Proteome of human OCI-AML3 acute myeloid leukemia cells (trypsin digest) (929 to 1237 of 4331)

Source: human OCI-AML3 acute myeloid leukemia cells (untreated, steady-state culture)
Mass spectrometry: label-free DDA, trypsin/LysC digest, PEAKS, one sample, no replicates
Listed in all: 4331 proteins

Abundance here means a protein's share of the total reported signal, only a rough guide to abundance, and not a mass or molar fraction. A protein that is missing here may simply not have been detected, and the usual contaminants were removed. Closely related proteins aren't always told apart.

| symbol | accession | name | share (ppm) |
| --- | --- | --- | --- |
| TUBG1 | P23258 | Tubulin gamma-1 chain | 140 |
| IGF2R | P11717 | Cation-independent mannose-6-phosphate receptor | 140 |
| EIF3M | Q7L2H7 | Eukaryotic translation initiation factor 3 subunit M | 140 |
| SRSF5 | Q13243 | Serine/arginine-rich splicing factor 5 | 130 |
| HDGFL2 | Q7Z4V5 | Hepatoma-derived growth factor-related protein 2 | 130 |
| DHCR24 | Q15392 | Delta(24)-sterol reductase | 130 |
| VPS29 | Q9UBQ0 | Vacuolar protein sorting-associated protein 29 | 130 |
| WDR77 | Q9BQA1 | Methylosome protein WDR77 | 130 |
| PPID | Q08752 | Peptidyl-prolyl cis-trans isomerase D | 130 |
| PYGB | P11216 | Glycogen phosphorylase, brain form | 130 |
| GATAD2A | Q86YP4 | Transcriptional repressor p66-alpha | 130 |
| BAZ1B | Q9UIG0 | Tyrosine-protein kinase BAZ1B | 130 |
| RBM12 | Q9NTZ6 | RNA-binding protein 12 | 130 |
| MEPCE | Q7L2J0 | 7SK snRNA methylphosphate capping enzyme | 130 |
| COX5A | P20674 | Cytochrome c oxidase subunit 5A, mitochondrial | 130 |
| CTSD | P07339 | Cathepsin D | 130 |
| AGFG1 | P52594 | Arf-GAP domain and FG repeat-containing protein 1 | 130 |
| UBA6 | A0AVT1 | Ubiquitin-like modifier-activating enzyme 6 | 130 |
| UBE2N | P61088 | Ubiquitin-conjugating enzyme E2 N | 130 |
| NHP2 | Q9NX24 | H/ACA ribonucleoprotein complex subunit 2 | 130 |
| PPAT | Q06203 | Amidophosphoribosyltransferase | 130 |
| NUDT5 | Q9UKK9 | ADP-sugar pyrophosphatase | 130 |
| GFM1 | Q96RP9 | Elongation factor G, mitochondrial | 130 |
| SAFB2 | Q14151 | Scaffold attachment factor B2 | 130 |
| UBE2O | Q9C0C9 | (E3-independent) E2 ubiquitin-conjugating enzyme | 130 |
| HMGA1 | P17096 | High mobility group protein HMG-I/HMG-Y | 130 |
| NUP88 | Q99567 | Nuclear pore complex protein Nup88 | 130 |
| TIMM44 | O43615 | Mitochondrial import inner membrane translocase subunit TIM44 | 130 |
| ZC3H4 | Q9UPT8 | Zinc finger CCCH domain-containing protein 4 | 130 |
| ACTR2 | P61160 | Actin-related protein 2 | 130 |
| TXN | P10599 | Thioredoxin | 130 |
| EIF5 | P55010 | Eukaryotic translation initiation factor 5 | 130 |
| NONO | Q15233 | Non-POU domain-containing octamer-binding protein | 130 |
| BMS1 | Q14692 | Ribosome biogenesis protein BMS1 homolog | 130 |
| CAPNS1 | P04632 | Calpain small subunit 1 | 130 |
| TST | Q16762 | Thiosulfate sulfurtransferase | 130 |
| MAT2A | P31153 | S-adenosylmethionine synthase isoform type-2 | 130 |
| FARSB | Q9NSD9 | Phenylalanine--tRNA ligase beta subunit | 130 |
| ATP13A1 | Q9HD20 | Endoplasmic reticulum transmembrane helix translocase | 130 |
| OSBP | P22059 | Oxysterol-binding protein 1 | 130 |
| FLOT2 | Q14254 | Flotillin-2 | 130 |
| UHRF1 | Q96T88 | E3 ubiquitin-protein ligase UHRF1 | 130 |
| SNX5 | Q9Y5X3 | Sorting nexin-5 | 130 |
| DNAJC2 | Q99543 | DnaJ homolog subfamily C member 2 | 130 |
| ATP1A1 | P05023 | Sodium/potassium-transporting ATPase subunit alpha-1 | 130 |
| METAP1 | P53582 | Methionine aminopeptidase 1 | 130 |
| NDUFV2 | P19404 | NADH dehydrogenase [ubiquinone] flavoprotein 2, mitochondrial | 120 |
| TPT1 | P13693 | Translationally-controlled tumor protein | 120 |
| GNL2 | Q13823 | Nucleolar GTP-binding protein 2 | 120 |
| RAP1B | P61224 | Ras-related protein Rap-1b | 120 |
| GPX1 | P07203 | Glutathione peroxidase 1 | 120 |
| OPA1 | O60313 | Dynamin-like GTPase OPA1, mitochondrial | 120 |
| DNAJC9 | Q8WXX5 | DnaJ homolog subfamily C member 9 | 120 |
| MPRIP | Q6WCQ1 | Myosin phosphatase Rho-interacting protein | 120 |
| TRMT10C | Q7L0Y3 | tRNA methyltransferase 10 homolog C | 120 |
| FAU | P62861 | Ubiquitin-like FUBI-ribosomal protein eS30 fusion protein | 120 |
| CYBB | P04839 | NADPH oxidase 2 | 120 |
| SBDS | Q9Y3A5 | Ribosome maturation protein SBDS | 120 |
| PLAA | Q9Y263 | Phospholipase A-2-activating protein | 120 |
| ADGRE5 | P48960 | Adhesion G protein-coupled receptor E5 | 120 |
| IMPA1 | P29218 | Inositol monophosphatase 1 | 120 |
| RPS29 | P62273 | Small ribosomal subunit protein uS14 | 120 |
| PBK | Q96KB5 | Lymphokine-activated killer T-cell-originated protein kinase | 120 |
| NDRG1 | Q92597 | Protein NDRG1 | 120 |
| MRTO4 | Q9UKD2 | mRNA turnover protein 4 homolog | 120 |
| DLAT | P10515 | Dihydrolipoyllysine-residue acetyltransferase component of pyruvate dehydrogenase complex, mitochondrial | 120 |
| TWF2 | Q6IBS0 | Twinfilin-2 | 120 |
| KCTD12 | Q96CX2 | BTB/POZ domain-containing protein KCTD12 | 120 |
| AK1 | P00568 | Adenylate kinase isoenzyme 1 | 120 |
| VPS4B | O75351 | Vacuolar protein sorting-associated protein 4B | 120 |
| OCIAD1 | Q9NX40 | OCIA domain-containing protein 1 | 120 |
| MYO1F | O00160 | Unconventional myosin-If | 120 |
| CPSF1 | Q10570 | Cleavage and polyadenylation specificity factor subunit 1 | 120 |
| COLGALT1 | Q8NBJ5 | Procollagen galactosyltransferase 1 | 120 |
| HINT2 | Q9BX68 | Adenosine 5'-monophosphoramidase HINT2 | 120 |
| TRMT112 | Q9UI30 | Multifunctional methyltransferase subunit TRM112-like protein | 120 |
| ACOX1 | Q15067 | Peroxisomal acyl-coenzyme A oxidase 1 | 120 |
| SUMO1 | P63165 | Small ubiquitin-related modifier 1 | 120 |
| AHCTF1 | Q8WYP5 | Protein ELYS | 120 |
| RAB2A | P61019 | Ras-related protein Rab-2A | 120 |
| RNASEH2A | O75792 | Ribonuclease H2 subunit A | 120 |
| TIMM50 | Q3ZCQ8 | Mitochondrial import inner membrane translocase subunit TIM50 | 120 |
| MAP2K2 | P36507 | Dual specificity mitogen-activated protein kinase kinase 2 | 120 |
| STAT1 | P42224 | Signal transducer and activator of transcription 1-alpha/beta | 120 |
| UFM1 | P61960 | Ubiquitin-fold modifier 1 | 120 |
| SPTLC1 | O15269 | Serine palmitoyltransferase 1 | 120 |
| CPT2 | P23786 | Carnitine O-palmitoyltransferase 2, mitochondrial | 120 |
| MTREX | P42285 | Exosome RNA helicase MTR4 | 120 |
| ROCK2 | O75116 | Rho-associated protein kinase 2 | 120 |
| NUP133 | Q8WUM0 | Nuclear pore complex protein Nup133 | 120 |
| LSM2 | Q9Y333 | U6 snRNA-associated Sm-like protein LSm2 | 120 |
| NUP155 | O75694 | Nuclear pore complex protein Nup155 | 120 |
| BAZ1A | Q9NRL2 | Bromodomain adjacent to zinc finger domain protein 1A | 120 |
| RAD23B | P54727 | UV excision repair protein RAD23 homolog B | 110 |
| SMARCA4 | P51532 | SWI/SNF-related matrix-associated actin-dependent regulator of chromatin subfamily A member 4 | 110 |
| DUT | P33316 | Deoxyuridine 5'-triphosphate nucleotidohydrolase, mitochondrial | 110 |
| SRSF2 | Q01130 | Serine/arginine-rich splicing factor 2 | 110 |
| WDR5 | P61964 | WD repeat-containing protein 5 | 110 |
| CDC73 | Q6P1J9 | Parafibromin | 110 |
| TOMM22 | Q9NS69 | Mitochondrial import receptor subunit TOM22 homolog | 110 |
| GAR1 | Q9NY12 | H/ACA ribonucleoprotein complex subunit 1 | 110 |
| CHD1L | Q86WJ1 | Chromodomain-helicase-DNA-binding protein 1-like | 110 |
| LAMP2 | P13473 | Lysosome-associated membrane glycoprotein 2 | 110 |
| SEC23B | Q15437 | Protein transport protein Sec23B | 110 |
| PPP1R14B | Q96C90 | Protein phosphatase 1 regulatory subunit 14B | 110 |
| DRG1 | Q9Y295 | Developmentally-regulated GTP-binding protein 1 | 110 |
| UNC45A | Q9H3U1 | Protein unc-45 homolog A | 110 |
| FAF1 | Q9UNN5 | FAS-associated factor 1 | 110 |
| COPE | O14579 | Coatomer subunit epsilon | 110 |
| ARFGAP2 | Q8N6H7 | ADP-ribosylation factor GTPase-activating protein 2 | 110 |
| KPNA4 | O00629 | Importin subunit alpha-3 | 110 |
| GET3 | O43681 | ATPase GET3 | 110 |
| VAV1 | P15498 | Proto-oncogene vav | 110 |
| OGT | O15294 | UDP-N-acetylglucosamine--peptide N-acetylglucosaminyltransferase 110 kDa subunit | 110 |
| UTP14A | Q9BVJ6 | U3 small nucleolar RNA-associated protein 14 homolog A | 110 |
| H1-0 | P07305 | Histone H1.0 | 110 |
| PICALM | Q13492 | Phosphatidylinositol-binding clathrin assembly protein | 110 |
| GFUS | Q13630 | GDP-L-fucose synthase | 110 |
| NIPSNAP1 | Q9BPW8 | Protein NipSnap homolog 1 | 110 |
| SNX1 | Q13596 | Sorting nexin-1 | 110 |
| DCTN2 | Q13561 | Dynactin subunit 2 | 110 |
| AKAP8 | O43823 | A-kinase anchor protein 8 | 110 |
| MCMBP | Q9BTE3 | Mini-chromosome maintenance complex-binding protein | 110 |
| XAB2 | Q9HCS7 | Pre-mRNA-splicing factor SYF1 | 110 |
| SRPRA | P08240 | Signal recognition particle receptor subunit alpha | 110 |
| DNPH1 | O43598 | 5-hydroxymethyl-dUMP N-hydrolase | 110 |
| PLPBP | O94903 | Pyridoxal phosphate homeostasis protein | 110 |
| HSD17B12 | Q53GQ0 | Very-long-chain 3-oxoacyl-CoA reductase | 110 |
| ATP5F1E | P56381 | ATP synthase F(1) complex subunit epsilon, mitochondrial | 110 |
| YTHDF2 | Q9Y5A9 | YTH domain-containing family protein 2 | 110 |
| PMPCB | O75439 | Mitochondrial-processing peptidase subunit beta | 110 |
| MSH6 | P52701 | DNA mismatch repair protein Msh6 | 110 |
| CTSZ | Q9UBR2 | Cathepsin Z | 110 |
| NOL6 | Q9H6R4 | Nucleolar protein 6 | 110 |
| PUM3 | Q15397 | Pumilio homolog 3 | 110 |
| AFG3L2 | Q9Y4W6 | Mitochondrial inner membrane m-AAA protease component AFG3L2 | 110 |
| NOC2L | Q9Y3T9 | Nucleolar complex protein 2 homolog | 110 |
| RAB21 | Q9UL25 | Ras-related protein Rab-21 | 110 |
| HEBP2 | Q9Y5Z4 | Heme-binding protein 2 | 110 |
| SNTB1 | Q13884 | Beta-1-syntrophin | 110 |
| NCBP1 | Q09161 | Nuclear cap-binding protein subunit 1 | 110 |
| PAPOLA | P51003 | Poly(A) polymerase alpha | 110 |
| UBAP2L | Q14157 | Ubiquitin-associated protein 2-like | 110 |
| XPO5 | Q9HAV4 | Exportin-5 | 110 |
| TMX3 | Q96JJ7 | Protein disulfide-isomerase TMX3 | 110 |
| PGM2 | Q96G03 | Phosphopentomutase | 100 |
| SCFD1 | Q8WVM8 | Sec1 family domain-containing protein 1 | 100 |
| CNPY3 | Q9BT09 | Protein canopy homolog 3 | 100 |
| DDX27 | Q96GQ7 | Probable ATP-dependent RNA helicase DDX27 | 100 |
| COX6C | P09669 | Cytochrome c oxidase subunit 6C | 100 |
| EMG1 | Q92979 | Ribosomal RNA small subunit methyltransferase NEP1 | 100 |
| CLNS1A | P54105 | Methylosome subunit pICln | 100 |
| SEC23A | Q15436 | Protein transport protein Sec23A | 100 |
| NMI | Q13287 | N-myc-interactor | 100 |
| PDS5B | Q9NTI5 | Sister chromatid cohesion protein PDS5 homolog B | 100 |
| HSD17B11 | Q8NBQ5 | Estradiol 17-beta-dehydrogenase 11 | 100 |
| LCP2 | Q13094 | Lymphocyte cytosolic protein 2 | 100 |
| YLPM1 | P49750 | YLP motif-containing protein 1 | 100 |
| PSMD4 | P55036 | 26S proteasome non-ATPase regulatory subunit 4 | 100 |
| PRDX4 | Q13162 | Peroxiredoxin-4 | 100 |
| CD81 | P60033 | CD81 antigen | 100 |
| TMA7 | Q9Y2S6 | Translation machinery-associated protein 7 | 100 |
| VBP1 | P61758 | Prefoldin subunit 3 | 100 |
| LAMTOR1 | Q6IAA8 | Ragulator complex protein LAMTOR1 | 100 |
| LAT2 | Q9GZY6 | Linker for activation of T-cells family member 2 | 100 |
| SEC22B | O75396 | Vesicle-trafficking protein SEC22b | 100 |
| JPT2 | Q9H910 | Jupiter microtubule associated homolog 2 | 100 |
| MPST | P25325 | 3-mercaptopyruvate sulfurtransferase | 100 |
| SPTLC2 | O15270 | Serine palmitoyltransferase 2 | 100 |
| SSR4 | P51571 | Translocon-associated protein subunit delta | 100 |
| NUP205 | Q92621 | Nuclear pore complex protein Nup205 | 100 |
| NLN | Q9BYT8 | Neurolysin, mitochondrial | 100 |
| BROX | Q5VW32 | BRO1 domain-containing protein BROX | 100 |
| CCDC86 | Q9H6F5 | Coiled-coil domain-containing protein 86 | 100 |
| DCPS | Q96C86 | m7GpppX diphosphatase | 100 |
| CSE1L | P55060 | Exportin-2 | 99 |
| PTRH2 | Q9Y3E5 | Peptidyl-tRNA hydrolase 2, mitochondrial | 99 |
| ESD | P10768 | S-formylglutathione hydrolase | 99 |
| UBE2V1 | Q13404 | Ubiquitin-conjugating enzyme E2 variant 1 | 99 |
| LGALS3BP | Q08380 | Galectin-3-binding protein | 98 |
| ACSL5 | Q9ULC5 | Long-chain-fatty-acid--CoA ligase 5 | 98 |
| IDH3B | O43837 | Isocitrate dehydrogenase [NAD] subunit beta, mitochondrial | 98 |
| TMEM30A | Q9NV96 | Cell cycle control protein 50A | 98 |
| PDLIM7 | Q9NR12 | PDZ and LIM domain protein 7 | 97 |
| NAXE | Q8NCW5 | NAD(P)H-hydrate epimerase | 97 |
| UTP18 | Q9Y5J1 | U3 small nucleolar RNA-associated protein 18 homolog | 96 |
| POLDIP3 | Q9BY77 | Polymerase delta-interacting protein 3 | 96 |
| GYG1 | P46976 | Glycogenin-1 | 96 |
| SERPINB9 | P50453 | Serpin B9 | 96 |
| AP3S1 | Q92572 | AP-3 complex subunit sigma-1 | 96 |
| LUC7L3 | O95232 | Luc7-like protein 3 | 96 |
| NUFIP2 | Q7Z417 | FMR1-interacting protein NUFIP2 | 96 |
| TERF2IP | Q9NYB0 | Telomeric repeat-binding factor 2-interacting protein 1 | 96 |
| ATP5MK | Q96IX5 | ATP synthase F(0) complex subunit k, mitochondrial | 96 |
| RFC3 | P40938 | Replication factor C subunit 3 | 96 |
| NUP54 | Q7Z3B4 | Nucleoporin p54 | 96 |
| DNAJC13 | O75165 | DnaJ homolog subfamily C member 13 | 96 |
| PSMB4 | P28070 | Proteasome subunit beta type-4 | 96 |
| TSR1 | Q2NL82 | Pre-rRNA-processing protein TSR1 homolog | 96 |
| PFDN6 | O15212 | Prefoldin subunit 6 | 95 |
| PITRM1 | Q5JRX3 | Presequence protease, mitochondrial | 95 |
| RAB5C | P51148 | Ras-related protein Rab-5C | 95 |
| IFI35 | P80217 | Interferon-induced 35 kDa protein | 95 |
| UCHL3 | P15374 | Ubiquitin carboxyl-terminal hydrolase isozyme L3 | 95 |
| CUL1 | Q13616 | Cullin-1 | 95 |
| DIABLO | Q9NR28 | Diablo IAP-binding mitochondrial protein | 95 |
| EIF4G3 | O43432 | Eukaryotic translation initiation factor 4 gamma 3 | 95 |
| ATOX1 | O00244 | Copper transport protein ATOX1 | 95 |
| PLAC8 | Q9NZF1 | Placenta-specific gene 8 protein | 95 |
| RTF1 | Q92541 | RNA polymerase-associated protein RTF1 homolog | 95 |
| ARL8B | Q9NVJ2 | ADP-ribosylation factor-like protein 8B | 94 |
| CDKN2AIP | Q9NXV6 | CDKN2A-interacting protein | 94 |
| CIAPIN1 | Q6FI81 | Anamorsin | 94 |
| QKI | Q96PU8 | KH domain-containing RNA-binding protein QKI | 94 |
| DYNLRB1 | Q9NP97 | Dynein light chain roadblock-type 1 | 94 |
| NUP62 | P37198 | Nuclear pore glycoprotein p62 | 94 |
| CERS2 | Q96G23 | Ceramide synthase 2 | 94 |
| ANXA5 | P08758 | Annexin A5 | 94 |
| HSD17B4 | P51659 | Peroxisomal multifunctional enzyme type 2 | 93 |
| HSPA14 | Q0VDF9 | Heat shock 70 kDa protein 14 | 93 |
| XPO7 | Q9UIA9 | Exportin-7 | 93 |
| IDH3A | P50213 | Isocitrate dehydrogenase [NAD] subunit alpha, mitochondrial | 93 |
| SAR1A | Q9NR31 | Small COPII coat GTPase SAR1A | 92 |
| HNMT | P50135 | Histamine N-methyltransferase | 92 |
| TIMM9 | Q9Y5J7 | Mitochondrial import inner membrane translocase subunit Tim9 | 92 |
| COPG2 | Q9UBF2 | Coatomer subunit gamma-2 | 92 |
| PSMD12 | O00232 | 26S proteasome non-ATPase regulatory subunit 12 | 92 |
| SERPINB6 | P35237 | Serpin B6 | 91 |
| CASP1 | P29466 | Caspase-1 | 91 |
| NAA50 | Q9GZZ1 | N-alpha-acetyltransferase 50 | 91 |
| GTPBP4 | Q9BZE4 | GTP-binding protein 4 | 90 |
| MOGS | Q13724 | Mannosyl-oligosaccharide glucosidase | 90 |
| IRF2BP1 | Q8IU81 | Interferon regulatory factor 2-binding protein 1 | 90 |
| HDAC2 | Q92769 | Histone deacetylase 2 | 90 |
| OSTF1 | Q92882 | Osteoclast-stimulating factor 1 | 90 |
| HGH1 | Q9BTY7 | Protein HGH1 homolog | 90 |
| GDI1 | P31150 | Rab GDP dissociation inhibitor alpha | 90 |
| MARCKS | P29966 | Myristoylated alanine-rich C-kinase substrate | 89 |
| LSM4 | Q9Y4Z0 | U6 snRNA-associated Sm-like protein LSm4 | 89 |
| LAMP5 | Q9UJQ1 | Lysosome-associated membrane glycoprotein 5 | 89 |
| DIS3 | Q9Y2L1 | Exosome complex exonuclease RRP44 | 89 |
| PELP1 | Q8IZL8 | Proline-, glutamic acid- and leucine-rich protein 1 | 89 |
| RAD21 | O60216 | Double-strand-break repair protein rad21 homolog | 89 |
| SMCHD1 | A6NHR9 | Structural maintenance of chromosomes flexible hinge domain-containing protein 1 | 88 |
| LIG1 | P18858 | DNA ligase 1 | 88 |
| RTN4 | Q9NQC3 | Reticulon-4 | 88 |
| RRP1 | P56182 | Ribosomal RNA processing protein 1 homolog A | 88 |
| PTPA | Q15257 | Serine/threonine-protein phosphatase 2A activator | 88 |
| SEPTIN7 | Q16181 | Septin-7 | 88 |
| PWP2 | Q15269 | Periodic tryptophan protein 2 homolog | 88 |
| DCK | P27707 | Deoxycytidine kinase | 88 |
| SCCPDH | Q8NBX0 | Saccharopine dehydrogenase-like oxidoreductase | 88 |
| GIGYF2 | Q6Y7W6 | GRB10-interacting GYF protein 2 | 87 |
| TOMM20 | Q15388 | Mitochondrial import receptor subunit TOM20 homolog | 87 |
| SLC25A10 | Q9UBX3 | Mitochondrial dicarboxylate carrier | 87 |
| EPHX1 | P07099 | Epoxide hydrolase 1 | 87 |
| SEPHS1 | P49903 | Selenide, water dikinase 1 | 86 |
| ALDH6A1 | Q02252 | Methylmalonate-semialdehyde/malonate-semialdehyde dehydrogenase [acylating], mitochondrial | 86 |
| NRDC | O43847 | Nardilysin | 86 |
| SNRPB2 | P08579 | U2 small nuclear ribonucleoprotein B'' | 86 |
| ACSL4 | O60488 | Long-chain-fatty-acid--CoA ligase 4 | 86 |
| DLD | P09622 | Dihydrolipoyl dehydrogenase, mitochondrial | 86 |
| RAP1GDS1 | P52306 | Rap1 GTPase-GDP dissociation stimulator 1 | 86 |
| TBL1XR1 | Q9BZK7 | F-box-like/WD repeat-containing protein TBL1XR1 | 86 |
| STK4 | Q13043 | Serine/threonine-protein kinase 4 | 86 |
| NCOA5 | Q9HCD5 | Nuclear receptor coactivator 5 | 86 |
| GAPVD1 | Q14C86 | GTPase-activating protein and VPS9 domain-containing protein 1 | 86 |
| NDUFAF2 | Q8N183 | NADH dehydrogenase [ubiquinone] 1 alpha subcomplex assembly factor 2 | 86 |
| SEC13 | P55735 | Protein SEC13 homolog | 86 |
| PLD3 | Q8IV08 | 5'-3' exonuclease PLD3 | 85 |
| ABRAXAS2 | Q15018 | BRISC complex subunit Abraxas 2 | 85 |
| TBCE | Q15813 | Tubulin-specific chaperone E | 85 |
| MCCC1 | Q96RQ3 | Methylcrotonoyl-CoA carboxylase subunit alpha, mitochondrial | 85 |
| NOP10 | Q9NPE3 | H/ACA ribonucleoprotein complex subunit 3 | 85 |
| COPS8 | Q99627 | COP9 signalosome complex subunit 8 | 85 |
| HSPH1 | Q92598 | Heat shock protein 105 kDa | 85 |
| CUL3 | Q13618 | Cullin-3 | 84 |
| ITGA1 | P56199 | Integrin alpha-1 | 84 |
| NDUFV1 | P49821 | NADH dehydrogenase [ubiquinone] flavoprotein 1, mitochondrial | 84 |
| SNX6 | Q9UNH7 | Sorting nexin-6 | 84 |
| RSU1 | Q15404 | Ras suppressor protein 1 | 84 |
| TP53BP1 | Q12888 | TP53-binding protein 1 | 84 |
| RFLNB | Q8N5W9 | Refilin-B | 83 |
| SGTA | O43765 | Small glutamine-rich tetratricopeptide repeat-containing protein alpha | 83 |
| NEK7 | Q8TDX7 | Serine/threonine-protein kinase Nek7 | 83 |
| FTSJ3 | Q8IY81 | pre-rRNA 2'-O-ribose RNA methyltransferase FTSJ3 | 83 |
| NPM3 | O75607 | Nucleoplasmin-3 | 83 |
| ARFGEF1 | Q9Y6D6 | Brefeldin A-inhibited guanine nucleotide-exchange protein 1 | 83 |
| B2M | P61769 | Beta-2-microglobulin | 83 |
| PRKAR2A | P13861 | cAMP-dependent protein kinase type II-alpha regulatory subunit | 82 |
| MPHOSPH10 | O00566 | U3 small nucleolar ribonucleoprotein protein MPP10 | 82 |
| PBRM1 | Q86U86 | Protein polybromo-1 | 82 |
| RAB18 | Q9NP72 | Ras-related protein Rab-18 | 82 |
| PUS7 | Q96PZ0 | Pseudouridylate synthase 7 homolog | 82 |
| GNS | P15586 | N-acetylglucosamine-6-sulfatase | 82 |
| POLD2 | P49005 | DNA polymerase delta subunit 2 | 82 |
| PCCB | P05166 | Propionyl-CoA carboxylase beta chain, mitochondrial | 82 |
| ZNF326 | Q5BKZ1 | DBIRD complex subunit ZNF326 | 81 |
| POLR2C | P19387 | DNA-directed RNA polymerase II subunit RPB3 | 81 |
| CWC15 | Q9P013 | Spliceosome-associated protein CWC15 homolog | 81 |
| RAB3GAP2 | Q9H2M9 | Rab3 GTPase-activating protein non-catalytic subunit | 80 |
| LSM7 | Q9UK45 | U6 snRNA-associated Sm-like protein LSm7 | 80 |
| CPPED1 | Q9BRF8 | Serine/threonine-protein phosphatase CPPED1 | 80 |
| PLOD3 | O60568 | Multifunctional procollagen lysine hydroxylase and glycosyltransferase LH3 | 80 |
| SF3B6 | Q9Y3B4 | Splicing factor 3B subunit 6 | 80 |
| MIX23 | Q4VC31 | Protein MIX23 | 80 |
| ZC3H11A | O75152 | Zinc finger CCCH domain-containing protein 11A | 80 |
| NOP53 | Q9NZM5 | Ribosome biogenesis protein NOP53 | 80 |
| NOL7 | Q9UMY1 | U3 small nucleolar RNA-associated protein NOL7 | 79 |